== Whole-cell proteome of Escherichia coli ATCC 25922 at early stationary phase (rows 1–207 of 2283) ==

Wild-type Escherichia coli ATCC 25922, a standard reference strain for antibiotic susceptibility testing, was grown in cation-adjusted Mueller-Hinton broth to early stationary phase. Cells were washed, lysed in SDS and digested with trypsin, and the proteins were measured by label-free data-independent mass spectrometry. This strain was the parent used to evolve nitroxoline-resistant mutants.

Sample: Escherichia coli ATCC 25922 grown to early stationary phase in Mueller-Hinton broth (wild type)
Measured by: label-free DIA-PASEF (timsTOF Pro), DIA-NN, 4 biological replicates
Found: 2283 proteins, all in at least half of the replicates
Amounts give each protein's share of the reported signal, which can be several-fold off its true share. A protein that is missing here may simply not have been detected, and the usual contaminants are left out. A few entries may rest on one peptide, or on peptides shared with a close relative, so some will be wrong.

1. tufA – Elongation factor Tu 1 [P0CE47] | 2.2%
2. gapA – Glyceraldehyde-3-phosphate dehydrogenase A [P0A9B2] | 1.6%
3. lpp – Major outer membrane lipoprotein Lpp [P69776] | 1.5%
4. ompA – Outer membrane protein A [P0A910] | 1.3%
5. atpA – ATP synthase subunit alpha [P0ABB0] | 0.91%
6. rplQ – Large ribosomal subunit protein bL17 [P0AG44] | 0.91%
7. eno – Enolase [P0A6P9] | 0.86%
8. rpsH – Small ribosomal subunit protein uS8 [P0A7W7] | 0.86%
9. rpsQ – Small ribosomal subunit protein uS17 [P0AG63] | 0.85%
10. rpsL – Small ribosomal subunit protein uS12 [P0A7S3] | 0.84%
11. grcA – Autonomous glycyl radical cofactor [P68066] | 0.8%
12. pflB – Formate acetyltransferase 1 [P09373] | 0.73%
13. rpsI – Small ribosomal subunit protein uS9 [P0A7X3] | 0.72%
14. groEL – Chaperonin GroEL [P0A6F5] | 0.71%
15. hupA – DNA-binding protein HU-alpha [P0ACF0] | 0.71%
16. rplR – Large ribosomal subunit protein uL18 [P0C018] | 0.67%
17. rpmG – Large ribosomal subunit protein bL33 [P0A7N9] | 0.66%
18. rplE – Large ribosomal subunit protein uL5 [P62399] | 0.64%
19. ridA – 2-iminobutanoate/2-iminopropanoate deaminase [P0AF93] | 0.63%
20. aceE – Pyruvate dehydrogenase E1 component [P0AFG8] | 0.59%
21. aspA – Aspartate ammonia-lyase [P0AC38] | 0.58%
22. rpsE – Small ribosomal subunit protein uS5 [P0A7W1] | 0.58%
23. fabB – 3-oxoacyl-[acyl-carrier-protein] synthase 1 [P0A953] | 0.58%
24. rpsD – Small ribosomal subunit protein uS4 [P0A7V8] | 0.57%
25. rpsU – Small ribosomal subunit protein bS21 [P68679] | 0.56%
26. adhE – Bifunctional aldehyde-alcohol dehydrogenase AdhE [P0A9Q7] | 0.55%
27. rpsJ – Small ribosomal subunit protein uS10 [P0A7R5] | 0.55%
28. rplB – Large ribosomal subunit protein uL2 [P60422] | 0.55%
29. rpsK – Small ribosomal subunit protein uS11 [P0A7R9] | 0.54%
30. rplA – Large ribosomal subunit protein uL1 [P0A7L0] | 0.54%
31. rplV – Large ribosomal subunit protein uL22 [P61175] | 0.54%
32. rplT – Large ribosomal subunit protein bL20 [P0A7L3] | 0.53%
33. glyA – Serine hydroxymethyltransferase [P0A825] | 0.53%
34. tsf – Elongation factor Ts [P0A6P1] | 0.52%
35. rplK – Large ribosomal subunit protein uL11 [P0A7J7] | 0.51%
36. rpsC – Small ribosomal subunit protein uS3 [P0A7V3] | 0.51%
37. icd – Isocitrate dehydrogenase [NADP] [P08200] | 0.5%
38. rpsB – Small ribosomal subunit protein uS2 [P0A7V0] | 0.5%
39. rplO – Large ribosomal subunit protein uL15 [P02413] | 0.49%
40. aceF – Dihydrolipoyllysine-residue acetyltransferase component of pyruvate dehydrogenase complex [P06959] | 0.49%
41. sucD – Succinate--CoA ligase [ADP-forming] subunit alpha [P0AGE9] | 0.47%
42. rpmH – Large ribosomal subunit protein bL34 [P0A7P5] | 0.46%
43. groES – Co-chaperonin GroES [P0A6F9] | 0.46%
44. rpsO – Small ribosomal subunit protein uS15 [P0ADZ4] | 0.45%
45. rpmD – Large ribosomal subunit protein uL30 [P0AG51] | 0.45%
46. gcvT – Aminomethyltransferase [P27248] | 0.44%
47. rplI – Large ribosomal subunit protein bL9 [P0A7R1] | 0.44%
48. lysU – Lysine--tRNA ligase, heat inducible [P0A8N5] | 0.44%
49. rplJ – Large ribosomal subunit protein uL10 [P0A7J3] | 0.43%
50. cydB – Cytochrome bd-I ubiquinol oxidase subunit 2 [P0ABK2] | 0.42%
51. fabG – 3-oxoacyl-[acyl-carrier-protein] reductase FabG [P0AEK2] | 0.42%
52. purC – Phosphoribosylaminoimidazole-succinocarboxamide synthase [P0A7D7] | 0.41%
53. uspF – Universal stress protein F [P37903] | 0.4%
54. dnaK – Chaperone protein DnaK [P0A6Y8] | 0.4%
55. rplC – Large ribosomal subunit protein uL3 [P60438] | 0.4%
56. acpP – Acyl carrier protein [P0A6A8] | 0.4%
57. atpD – ATP synthase subunit beta [P0ABB4] | 0.39%
58. rpsG – Small ribosomal subunit protein uS7 [P02359] | 0.39%
59. pykF – Pyruvate kinase I [P0AD61] | 0.38%
60. rplF – Large ribosomal subunit protein uL6 [P0AG55] | 0.37%
61. fabI – Enoyl-[acyl-carrier-protein] reductase [NADH] FabI [P0AEK4] | 0.36%
62. glnA – Glutamine synthetase [P0A9C5] | 0.35%
63. malE – Maltose/maltodextrin-binding periplasmic protein [P0AEX9] | 0.35%
64. pta – Phosphate acetyltransferase [P0A9M8] | 0.35%
65. fliC – Flagellin [P04949] | 0.34%
66. gnd – 6-phosphogluconate dehydrogenase, decarboxylating [P00350] | 0.34%
67. sodB – Superoxide dismutase [Fe] [P0AGD3] | 0.34%
68. talB – Transaldolase B [P0A870] | 0.33%
69. fusA – Elongation factor G [P0A6M8] | 0.33%
70. mdh – Malate dehydrogenase [P61889] | 0.33%
71. tpx – Thiol peroxidase [P0A862] | 0.33%
72. sucB – Dihydrolipoyllysine-residue succinyltransferase component of 2-oxoglutarate dehydrogenase complex [P0AFG6] | 0.32%
73. rpsM – Small ribosomal subunit protein uS13 [P0A7S9] | 0.32%
74. gpmA – 2,3-bisphosphoglycerate-dependent phosphoglycerate mutase [P62707] | 0.32%
75. ahpC – Alkyl hydroperoxide reductase C [P0AE08] | 0.32%
76. pgk – Phosphoglycerate kinase [P0A799] | 0.31%
77. galE – UDP-glucose 4-epimerase [P09147] | 0.31%
78. rpmB – Large ribosomal subunit protein bL28 [P0A7M2] | 0.31%
79. sucC – Succinate--CoA ligase [ADP-forming] subunit beta [P0A836] | 0.3%
80. gltA – Citrate synthase [P0ABH7] | 0.3%
81. aspC – Aspartate aminotransferase [P00509] | 0.3%
82. cydA – Cytochrome bd-I ubiquinol oxidase subunit 1 [P0ABJ9] | 0.29%
83. rplN – Large ribosomal subunit protein uL14 [P0ADY3] | 0.29%
84. lpdA – Dihydrolipoyl dehydrogenase [P0A9P0] | 0.28%
85. rplX – Large ribosomal subunit protein uL24 [P60624] | 0.28%
86. rpoA – DNA-directed RNA polymerase subunit alpha [P0A7Z4] | 0.28%
87. ecpC – Probable outer membrane usher protein EcpC [P77802] | 0.28%
88. rpsF – Small ribosomal subunit protein bS6 [P02358] | 0.27%
89. prs – Ribose-phosphate pyrophosphokinase [P0A717] | 0.27%
90. tig – Trigger factor [P0A850] | 0.27%
91. clpB – Chaperone protein ClpB [P63284] | 0.27%
92. rpsT – Small ribosomal subunit protein bS20 [P0A7U7] | 0.26%
93. htpG – Chaperone protein HtpG [P0A6Z3] | 0.26%
94. pykA – Pyruvate kinase II [P21599] | 0.26%
95. fes – Iron(III) enterobactin esterase [P13039] | 0.26%
96. rplL – Large ribosomal subunit protein bL12 [P0A7K2] | 0.26%
97. ansB – L-asparaginase 2 [P00805] | 0.26%
98. rplU – Large ribosomal subunit protein bL21 [P0AG48] | 0.25%
99. rpoB – DNA-directed RNA polymerase subunit beta [P0A8V2] | 0.25%
100. rplD – Large ribosomal subunit protein uL4 [P60723] | 0.23%
101. lacZ – Beta-galactosidase [P00722] | 0.23%
102. malP – Maltodextrin phosphorylase [P00490] | 0.23%
103. skp – Chaperone protein Skp [P0AEU7] | 0.23%
104. ihfA – Integration host factor subunit alpha [P0A6X7] | 0.23%
105. crr – PTS system glucose-specific EIIA component [P69783] | 0.22%
106. fbaA – Fructose-bisphosphate aldolase class 2 [P0AB71] | 0.22%
107. guaA – GMP synthase [glutamine-hydrolyzing] [P04079] | 0.22%
108. crp – DNA-binding transcriptional dual regulator CRP [P0ACJ8] | 0.22%
109. tktA – Transketolase 1 [P27302] | 0.22%
110. grpE – Protein GrpE [P09372] | 0.22%
111. maeB – NADP-dependent malic enzyme [P76558] | 0.21%
112. sucA – 2-oxoglutarate dehydrogenase E1 component [P0AFG3] | 0.21%
113. pckA – Phosphoenolpyruvate carboxykinase (ATP) [P22259] | 0.21%
114. rpoC – DNA-directed RNA polymerase subunit beta' [P0A8T7] | 0.21%
115. acnB – Aconitate hydratase B [P36683] | 0.2%
116. pepD – Cytosol non-specific dipeptidase [P15288] | 0.2%
117. fabF – 3-oxoacyl-[acyl-carrier-protein] synthase 2 [P0AAI5] | 0.2%
118. aspS – Aspartate--tRNA ligase [P21889] | 0.2%
119. galK – Galactokinase [P0A6T3] | 0.2%
120. gcvP – Glycine dehydrogenase (decarboxylating) [P33195] | 0.2%
121. nmpC – Putative outer membrane porin protein NmpC [P21420] | 0.19%
122. tdcF – Putative reactive intermediate deaminase TdcF [P0AGL2] | 0.19%
123. glcB – Malate synthase G [P37330] | 0.19%
124. rpsA – Small ribosomal subunit protein bS1 [P0AG67] | 0.19%
125. rplS – Large ribosomal subunit protein bL19 [P0A7K6] | 0.19%
126. yncE – Uncharacterized protein YncE [P76116] | 0.18%
127. cspC – Cold shock-like protein CspC [P0A9Y6] | 0.18%
128. thrS – Threonine--tRNA ligase [P0A8M3] | 0.18%
129. galM – Aldose 1-epimerase [P0A9C3] | 0.18%
130. rplY – Large ribosomal subunit protein bL25 [P68919] | 0.18%
131. rplP – Large ribosomal subunit protein uL16 [P0ADY7] | 0.18%
132. manC – Mannose-1-phosphate guanylyltransferase [P24174] | 0.18%
133. katG – Catalase-peroxidase [P13029] | 0.18%
134. asnS – Asparagine--tRNA ligase [P0A8M0] | 0.18%
135. rpsS – Small ribosomal subunit protein uS19 [P0A7U3] | 0.17%
136. ydfZ – Putative selenoprotein YdfZ [P64463] | 0.17%
137. ompC – Outer membrane porin C [P06996] | 0.17%
138. serS – Serine--tRNA ligase [P0A8L1] | 0.17%
139. yfbU – UPF0304 protein YfbU [P0A8W8] | 0.17%
140. pfkA – ATP-dependent 6-phosphofructokinase isozyme 1 [P0A796] | 0.17%
141. sdhA – Succinate dehydrogenase flavoprotein subunit [P0AC41] | 0.17%
142. accB – Biotin carboxyl carrier protein of acetyl-CoA carboxylase [P0ABD8] | 0.17%
143. tdcE – PFL-like enzyme TdcE [P42632] | 0.16%
144. ppsA – Phosphoenolpyruvate synthase [P23538] | 0.16%
145. hupB – DNA-binding protein HU-beta [P0ACF4] | 0.16%
146. rpmC – Large ribosomal subunit protein uL29 [P0A7M6] | 0.16%
147. hns – DNA-binding protein H-NS [P0ACF8] | 0.16%
148. pal – Peptidoglycan-associated lipoprotein [P0A912] | 0.15%
149. raiA – Ribosome-associated inhibitor A [P0AD49] | 0.15%
150. secD – Protein translocase subunit SecD [P0AG90] | 0.15%
151. frdA – Fumarate reductase flavoprotein subunit [P00363] | 0.15%
152. pgi – Glucose-6-phosphate isomerase [P0A6T1] | 0.15%
153. atpG – ATP synthase gamma chain [P0ABA6] | 0.15%
154. ahpF – Alkyl hydroperoxide reductase subunit F [P35340] | 0.14%
155. putA – Bifunctional protein PutA [P09546] | 0.14%
156. moaB – Molybdenum cofactor biosynthesis protein B [P0AEZ9] | 0.14%
157. kdsA – 2-dehydro-3-deoxyphosphooctonate aldolase [P0A715] | 0.14%
158. rplM – Large ribosomal subunit protein uL13 [P0AA10] | 0.14%
159. ptsH – Phosphocarrier protein HPr [P0AA04] | 0.14%
160. mglB – D-galactose/methyl-galactoside binding periplasmic protein MglB [P0AEE5] | 0.14%
161. upp – Uracil phosphoribosyltransferase [P0A8F0] | 0.14%
162. guaB – Inosine-5'-monophosphate dehydrogenase [P0ADG7] | 0.14%
163. manB – Phosphomannomutase [P24175] | 0.14%
164. lon – Lon protease [P0A9M0] | 0.14%
165. acs – Acetyl-coenzyme A synthetase [P27550] | 0.13%
166. eda – KHG/KDPG aldolase [P0A955] | 0.13%
167. rpsN – Small ribosomal subunit protein uS14 [P0AG59] | 0.13%
168. pnp – Polyribonucleotide nucleotidyltransferase [P05055] | 0.13%
169. rraA – Regulator of ribonuclease activity A [P0A8R0] | 0.13%
170. atpH – ATP synthase subunit delta [P0ABA4] | 0.13%
171. purH – Bifunctional purine biosynthesis protein PurH [P15639] | 0.13%
172. minE – Cell division topological specificity factor [P0A734] | 0.12%
173. lysS – Lysine--tRNA ligase [P0A8N3] | 0.12%
174. ydfG – NADP-dependent 3-hydroxy acid dehydrogenase YdfG [P39831] | 0.12%
175. ykgG – Uncharacterized protein YkgG [P77433] | 0.12%
176. rhsA/rhsB – Protein RhsA [P16916] | 0.12%
177. tolC – Outer membrane protein TolC [P02930] | 0.12%
178. ribE – 6,7-dimethyl-8-ribityllumazine synthase [P61714] | 0.12%
179. purB – Adenylosuccinate lyase [P0AB89] | 0.12%
180. ydjA – Putative NAD(P)H nitroreductase YdjA [P0ACY1] | 0.12%
181. udp – Uridine phosphorylase [P12758] | 0.12%
182. bamA – Outer membrane protein assembly factor BamA [P0A940] | 0.12%
183. rpmA – Large ribosomal subunit protein bL27 [P0A7L8] | 0.12%
184. purA – Adenylosuccinate synthetase [P0A7D4] | 0.12%
185. dps – DNA protection during starvation protein [P0ABT2] | 0.11%
186. glnH – Glutamine-binding periplasmic protein [P0AEQ3] | 0.11%
187. tpiA – Triosephosphate isomerase [P0A858] | 0.11%
188. yciI – Protein YciI [P0AB55] | 0.11%
189. ackA – Acetate kinase [P0A6A3] | 0.11%
190. efp – Elongation factor P [P0A6N4] | 0.11%
191. ychF – Ribosome-binding ATPase YchF [P0ABU2] | 0.11%
192. galU – UTP--glucose-1-phosphate uridylyltransferase [P0AEP3] | 0.11%
193. btsT – Pyruvate/proton symporter BtsT [P39396] | 0.11%
194. yeaD – Putative glucose-6-phosphate 1-epimerase [P39173] | 0.11%
195. frdB – Fumarate reductase iron-sulfur subunit [P0AC47] | 0.11%
196. elbB – Glyoxalase ElbB [P0ABU5] | 0.11%
197. ompW – Outer membrane protein W [P0A915] | 0.11%
198. cysK – Cysteine synthase A [P0ABK5] | 0.1%
199. glnK – Nitrogen regulatory protein GlnK [P0AC55] | 0.1%
200. hemL – Glutamate-1-semialdehyde 2,1-aminomutase [P23893] | 0.1%
201. frdC – Fumarate reductase subunit C [P0A8Q0] | 0.1%
202. cstA – Peptide transporter CstA [P15078] | 0.1%
203. leuS – Leucine--tRNA ligase [P07813] | 0.1%
204. rpoD – RNA polymerase sigma factor RpoD [P00579] | 0.1%
205. rpsR – Small ribosomal subunit protein bS18 [P0A7T7] | 0.099%
206. gnsB – Protein GnsB [P77695] | 0.099%
207. rbsB – Ribose import binding protein RbsB [P02925] | 0.099%

Elongation factor Tu, glyceraldehyde-3-phosphate dehydrogenase and the outer membrane proteins Lpp and OmpA lead the list, followed by many ribosomal proteins. Pyruvate formate-lyase (PflB), its rescue protein GrcA and cytochrome bd-I oxidase rank high, which fits reduced oxygen supply in a dense culture entering stationary phase.